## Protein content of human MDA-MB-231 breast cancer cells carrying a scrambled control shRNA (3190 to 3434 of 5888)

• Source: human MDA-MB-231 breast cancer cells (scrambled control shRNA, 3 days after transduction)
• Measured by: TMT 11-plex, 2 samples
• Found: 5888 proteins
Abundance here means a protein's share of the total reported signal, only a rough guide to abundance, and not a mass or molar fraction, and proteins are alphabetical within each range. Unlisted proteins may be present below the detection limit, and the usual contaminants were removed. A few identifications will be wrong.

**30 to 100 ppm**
symbol,accession,description
ABRACL,Q9P1F3,Costars family protein ABRACL
ACTR1B,P42025,Beta-centractin
ADAM8,P78325,Disintegrin and metalloproteinase domain-containing protein 8
AFAP1,Q8N556,Actin filament-associated protein 1
AGAP3,Q96P47,"Arf-GAP with GTPase, ANK repeat and PH domain-containing protein 3"
ALDH1A1,P00352,Aldehyde dehydrogenase 1A1
ANAPC16,Q96DE5,Anaphase-promoting complex subunit 16
ANKRD13A,Q8IZ07,Ankyrin repeat domain-containing protein 13A
ARHGAP5,Q13017,Rho GTPase-activating protein 5
ARIH1,Q9Y4X5,E3 ubiquitin-protein ligase ARIH1
ARMT1,Q9H993,Damage-control phosphatase ARMT1
ATG16L1,Q676U5,Autophagy-related protein 16-1
ATXN3,P54252,Ataxin-3
AUP1,Q9Y679,Lipid droplet-regulating VLDL assembly factor AUP1
BABAM2,Q9NXR7,BRISC and BRCA1-A complex member 2
BBX,Q8WY36,HMG box transcription factor BBX
BCL2,P10415,Apoptosis regulator Bcl-2
BCR,P11274,Breakpoint cluster region protein
BNIP1,Q12981,Vesicle transport protein SEC20
BPGM,P07738,Bisphosphoglycerate mutase
BSDC1,Q9NW68,BSD domain-containing protein 1
C19orf25,Q9UFG5,UPF0449 protein C19orf25
C8orf33,Q9H7E9,UPF0488 protein C8orf33
CASP4,P49662,Caspase-4
CBL,P22681,E3 ubiquitin-protein ligase CBL
CCDC137,Q6PK04,Coiled-coil domain-containing protein 137
CCND2,P30279,G1/S-specific cyclin-D2
CCND3,P30281,G1/S-specific cyclin-D3
CDC20,Q12834,Cell division cycle protein 20 homolog
CDC23,Q9UJX2,Cell division cycle protein 23 homolog
CDC25A,P30304,M-phase inducer phosphatase 1
CDC42EP1,Q00587,Cdc42 effector protein 1
CDCA3,Q99618,Cell division cycle-associated protein 3
CDKN2C,P42773,Cyclin-dependent kinase 4 inhibitor C
CEBPB,P17676,CCAAT/enhancer-binding protein beta
CENPV,Q7Z7K6,Centromere protein V
CEP250,Q9BV73,Centrosome-associated protein CEP250
CETN3,O15182,Centrin-3
CKMT1A,P12532,"Creatine kinase U-type, mitochondrial"
CLIC6,Q96NY7,Chloride intracellular channel protein 6
COG6,Q9Y2V7,Conserved oligomeric Golgi complex subunit 6
COIL,P38432,Coilin
COPS7A,Q9UBW8,COP9 signalosome complex subunit 7a
CORO2A,Q92828,Coronin-2A
CPSF4,O95639,Cleavage and polyadenylation specificity factor subunit 4
CREBBP,Q92793,CREB-binding protein
CRIPT,Q9P021,Cysteine-rich PDZ-binding protein
CSNK2A2,P19784,Casein kinase II subunit alpha'
CSNK2B,P67870,Casein kinase II subunit beta
CYB5B,O43169,Cytochrome b5 type B
DCAF8,Q5TAQ9,DDB1- and CUL4-associated factor 8
DDX19B,Q9UMR2,ATP-dependent RNA helicase DDX19B
DDX20,Q9UHI6,Probable ATP-dependent RNA helicase DDX20
DENND10,Q8TCE6,DENN domain-containing protein 10
DLGAP4,Q9Y2H0,Disks large-associated protein 4
DNAJC21,Q5F1R6,DnaJ homolog subfamily C member 21
DPF2,Q92785,Zinc finger protein ubi-d4
DPM1,O60762,Dolichol-phosphate mannosyltransferase subunit 1
DTX3L,Q8TDB6,E3 ubiquitin-protein ligase DTX3L
E2F3,O00716,Transcription factor E2F3
EDC3,Q96F86,Enhancer of mRNA-decapping protein 3
EEFSEC,P57772,Selenocysteine-specific elongation factor
EHMT1,Q9H9B1,Histone-lysine N-methyltransferase EHMT1
EHMT2,Q96KQ7,Histone-lysine N-methyltransferase EHMT2
ENDOD1,O94919,Endonuclease domain-containing 1 protein
EPB41,P11171,Protein 4.1
ERBB2,P04626,Receptor tyrosine-protein kinase erbB-2
EXOC3,O60645,Exocyst complex component 3
EXOC8,Q8IYI6,Exocyst complex component 8
EXOSC1,Q9Y3B2,Exosome complex component CSL4
FAH,P16930,Fumarylacetoacetase
FAM91A1,Q658Y4,Protein FAM91A1
FARS2,O95363,"Phenylalanine--tRNA ligase, mitochondrial"
FERMT1,Q9BQL6,Fermitin family homolog 1
FUT8,Q9BYC5,"Alpha-(1,6)-fucosyltransferase"
GALM,Q96C23,Galactose mutarotase
GALT,P07902,Galactose-1-phosphate uridylyltransferase
GBA1,P04062,Lysosomal acid glucosylceramidase
GBP2,P32456,Guanylate-binding protein 2
GCSH,P23434,"Glycine cleavage system H protein, mitochondrial"
GGA1,Q9UJY5,ADP-ribosylation factor-binding protein GGA1
GGH,Q92820,Gamma-glutamyl hydrolase
GOLPH3L,Q9H4A5,Golgi phosphoprotein 3-like
GPD1L,Q8N335,Glycerol-3-phosphate dehydrogenase 1-like protein
GSK3A,P49840,Glycogen synthase kinase-3 alpha
HACD3,Q9P035,Very-long-chain (3R)-3-hydroxyacyl-CoA dehydratase 3
HDGFL3,Q9Y3E1,Hepatoma-derived growth factor-related protein 3
HGH1,Q9BTY7,Protein HGH1 homolog
HLA-B,P01889,"HLA class I histocompatibility antigen, B alpha chain"
HSD17B8,Q92506,(3R)-3-hydroxyacyl-CoA dehydrogenase
HSPA13,P48723,Heat shock 70 kDa protein 13
IFIT1,P09914,Antiviral innate immune response effector IFIT1
IFIT3,O14879,Interferon-induced protein with tetratricopeptide repeats 3
IL1RN,P18510,Interleukin-1 receptor antagonist protein
INTS13,Q9NVM9,Integrator complex subunit 13
IRF2BP2,Q7Z5L9,Interferon regulatory factor 2-binding protein 2
IRS2,Q9Y4H2,Insulin receptor substrate 2
ITGA1,P56199,Integrin alpha-1
KCMF1,Q9P0J7,E3 ubiquitin-protein ligase KCMF1
KIF1B,O60333,Kinesin-like protein KIF1B
KIN,O60870,DNA/RNA-binding protein KIN17
KLK6,Q92876,Kallikrein-6
L1CAM,P32004,Neural cell adhesion molecule L1
LAMA5,O15230,Laminin subunit alpha-5
LPCAT1,Q8NF37,Lysophosphatidylcholine acyltransferase 1
LRCH3,Q96II8,DISP complex protein LRCH3
LSM6,P62312,U6 snRNA-associated Sm-like protein LSm6
LYPLAL1,Q5VWZ2,Lysophospholipase-like protein 1
MACROH2A2,Q9P0M6,Core histone macro-H2A.2
MAFF,Q9ULX9,Transcription factor MafF
MAK16,Q9BXY0,Protein MAK16 homolog
MAOA,P21397,Amine oxidase [flavin-containing] A
MAPK14,Q16539,Mitogen-activated protein kinase 14
MCRIP1,C9JLW8,Mapk-regulated corepressor-interacting protein 1
MED20,Q9H944,Mediator of RNA polymerase II transcription subunit 20
MET,P08581,Hepatocyte growth factor receptor
METTL26,Q96S19,Methyltransferase-like 26
MFAP1,P55081,Microfibrillar-associated protein 1
MIS18A,Q9NYP9,Protein Mis18-alpha
MRFAP1,Q9Y605,MORF4 family-associated protein 1
MRGBP,Q9NV56,MRG/MORF4L-binding protein
MRPL50,Q8N5N7,Large ribosomal subunit protein mL50
MRPL52,Q86TS9,Large ribosomal subunit protein mL52
MRPS17,Q9Y2R5,Small ribosomal subunit protein uS17m
MT-ATP8,P03928,ATP synthase F(0) complex subunit 8
MTHFD2,P13995,"Bifunctional methylenetetrahydrofolate dehydrogenase/cyclohydrolase, mitochondrial"
NANP,Q8TBE9,N-acylneuraminate-9-phosphatase
NCAPG,Q9BPX3,Condensin complex subunit 3
NDUFA3,O95167,NADH dehydrogenase [ubiquinone] 1 alpha subcomplex subunit 3
NDUFA4,O00483,Cytochrome c oxidase subunit NDUFA4
NDUFB7,P17568,NADH dehydrogenase [ubiquinone] 1 beta subcomplex subunit 7
NDUFS7,O75251,"NADH dehydrogenase [ubiquinone] iron-sulfur protein 7, mitochondrial"
NHP2,Q9NX24,H/ACA ribonucleoprotein complex subunit 2
NHSL3,Q9P206,NHS-like protein 3
NMRAL1,Q9HBL8,NmrA-like family domain-containing protein 1
NOA1,Q8NC60,Nitric oxide-associated protein 1
NOL10,Q9BSC4,Nucleolar protein 10
NT5C3A,Q9H0P0,Cytosolic 5'-nucleotidase 3A
NUDT1,P36639,Oxidized purine nucleoside triphosphate hydrolase
NUDT2,P50583,Bis(5'-nucleosyl)-tetraphosphatase [asymmetrical]
NUDT3,O95989,Diphosphoinositol polyphosphate phosphohydrolase 1
NUP160,Q12769,Nuclear pore complex protein Nup160
OGFOD1,Q8N543,Prolyl 3-hydroxylase OGFOD1
OPHN1,O60890,Oligophrenin-1
OSBPL10,Q9BXB5,Oxysterol-binding protein-related protein 10
OSTM1,Q86WC4,Osteopetrosis-associated transmembrane protein 1
P4HTM,Q9NXG6,Transmembrane prolyl 4-hydroxylase
PARP12,Q9H0J9,Protein mono-ADP-ribosyltransferase PARP12
PCIF1,Q9H4Z3,mRNA (2'-O-methyladenosine-N(6)-)-methyltransferase
PDCD6,O75340,Programmed cell death protein 6
PDIA5,Q14554,Protein disulfide-isomerase A5
PFN2,P35080,Profilin-2
PGR,P06401,Progesterone receptor
PIK3R2,O00459,Phosphatidylinositol 3-kinase regulatory subunit beta
PIK3R4,Q99570,Phosphoinositide 3-kinase regulatory subunit 4
PNMA2,Q9UL42,Paraneoplastic antigen Ma2
POLR1A,O95602,DNA-directed RNA polymerase I subunit RPA1
POLR2H,P52434,"DNA-directed RNA polymerases I, II, and III subunit RPABC3"
PPP1R15A,O75807,Protein phosphatase 1 regulatory subunit 15A
PPP2R1B,P30154,Serine/threonine-protein phosphatase 2A 65 kDa regulatory subunit A beta isoform
PRKCI,P41743,Protein kinase C iota type
PRR11,Q96HE9,Proline-rich protein 11
PSMB10,P40306,Proteasome subunit beta type-10
RAB10,P61026,Ras-related protein Rab-10
RAB32,Q13637,Ras-related protein Rab-32
RBBP5,Q15291,Retinoblastoma-binding protein 5
RBM12B,Q8IXT5,RNA-binding protein 12B
RBX1,P62877,E3 ubiquitin-protein ligase RBX1
RILPL1,Q5EBL4,RILP-like protein 1
RIOK1,Q9BRS2,Serine/threonine-protein kinase RIO1
RP2,O75695,Protein XRP2
RPS6KB1,P23443,Ribosomal protein S6 kinase beta-1
RRAS,P10301,Ras-related protein R-Ras
SAP130,Q9H0E3,Histone deacetylase complex subunit SAP130
SDE2,Q6IQ49,Splicing regulator SDE2
SEC24A,O95486,Protein transport protein Sec24A
SEC62,Q99442,Translocation protein SEC62
SENP3,Q9H4L4,Sentrin-specific protease 3
SF3B5,Q9BWJ5,Splicing factor 3B subunit 5
SIK3,Q9Y2K2,Serine/threonine-protein kinase SIK3
SIPA1,Q96FS4,Signal-induced proliferation-associated protein 1
SIPA1L1,O43166,Signal-induced proliferation-associated 1-like protein 1
SMARCAD1,Q9H4L7,SWI/SNF-related matrix-associated actin-dependent regulator of chromatin subfamily A containing DEAD/H box 1
SMARCD2,Q92925,SWI/SNF-related matrix-associated actin-dependent regulator of chromatin subfamily D member 2
SMYD3,Q9H7B4,Histone-lysine N-methyltransferase SMYD3
SNRPF,P62306,Small nuclear ribonucleoprotein F
SNTB1,Q13884,Beta-1-syntrophin
SNTB2,Q13425,Beta-2-syntrophin
SNX15,Q9NRS6,Sorting nexin-15
SP1,P08047,Transcription factor Sp1
SP3,Q02447,Transcription factor Sp3
SPAG5,Q96R06,Sperm-associated antigen 5
SPANXB1,Q9NS25,Sperm protein associated with the nucleus on the X chromosome B1
SRBD1,Q8N5C6,S1 RNA-binding domain-containing protein 1
SRFBP1,Q8NEF9,Serum response factor-binding protein 1
SSR1,P43307,Translocon-associated protein subunit alpha
SSR4,P51571,Translocon-associated protein subunit delta
STEEP1,Q9H5V9,STING ER exit protein
STX18,Q9P2W9,Syntaxin-18
SUDS3,Q9H7L9,Sin3 histone deacetylase corepressor complex component SDS3
SUGP2,Q8IX01,SURP and G-patch domain-containing protein 2
SUPV3L1,Q8IYB8,"ATP-dependent RNA helicase SUPV3L1, mitochondrial"
SYF2,O95926,Pre-mRNA-splicing factor SYF2
SZRD1,Q7Z422,SUZ RNA-binding domain-containing
TBC1D10B,Q4KMP7,TBC1 domain family member 10B
TBCD,Q9BTW9,Tubulin-specific chaperone D
TCEAL3,Q969E4,Transcription elongation factor A protein-like 3
TCEAL4,Q96EI5,Transcription elongation factor A protein-like 4
TEAD3,Q99594,Transcriptional enhancer factor TEF-5
TERF2IP,Q9NYB0,Telomeric repeat-binding factor 2-interacting protein 1
TFB1M,Q8WVM0,"Dimethyladenosine transferase 1, mitochondrial"
TGFB2,P61812,Transforming growth factor beta-2 proprotein
TIMM10,P62072,Mitochondrial import inner membrane translocase subunit Tim10
TM9SF3,Q9HD45,Transmembrane 9 superfamily member 3
TMA16,Q96EY4,Translation machinery-associated protein 16
TMED7,Q9Y3B3,Transmembrane emp24 domain-containing protein 7
TMED8,Q6PL24,Protein TMED8
TMEM165,Q9HC07,Putative divalent cation/proton antiporter TMEM165
TMEM263,Q8WUH6,Transmembrane protein 263
TNFAIP2,Q03169,Tumor necrosis factor alpha-induced protein 2
TPD52L1,Q16890,Tumor protein D53
TPM2,P07951,Tropomyosin beta chain
TRIM32,Q13049,E3 ubiquitin-protein ligase TRIM32
TRMT1L,Q7Z2T5,tRNA (guanine(27)-N(2))-dimethyltransferase
TRNT1,Q96Q11,"CCA tRNA nucleotidyltransferase 1, mitochondrial"
U2SURP,O15042,U2 snRNP-associated SURP motif-containing protein
UBXN6,Q9BZV1,UBX domain-containing protein 6
UNG,P13051,Uracil-DNA glycosylase
UTP11,Q9Y3A2,Probable U3 small nucleolar RNA-associated protein 11
UTP3,Q9NQZ2,Something about silencing protein 10
UTP6,Q9NYH9,U3 small nucleolar RNA-associated protein 6 homolog
VAC14,Q08AM6,Protein VAC14 homolog
VEZF1,Q14119,Vascular endothelial zinc finger 1
VIPAS39,Q9H9C1,Spermatogenesis-defective protein 39 homolog
VPS18,Q9P253,Vacuolar protein sorting-associated protein 18 homolog
VPS33B,Q9H267,Vacuolar protein sorting-associated protein 33B
WARS2,Q9UGM6,"Tryptophan--tRNA ligase, mitochondrial"
WDR37,Q9Y2I8,WD repeat-containing protein 37
WDR89,Q96FK6,WD repeat-containing protein 89
WFS1,O76024,Wolframin
XRN1,Q8IZH2,5'-3' exoribonuclease 1
YARS2,Q9Y2Z4,"Tyrosine--tRNA ligase, mitochondrial"
ZDHHC5,Q9C0B5,Palmitoyltransferase ZDHHC5
ZFPL1,O95159,Zinc finger protein-like 1
ZNF318,Q5VUA4,Zinc finger protein 318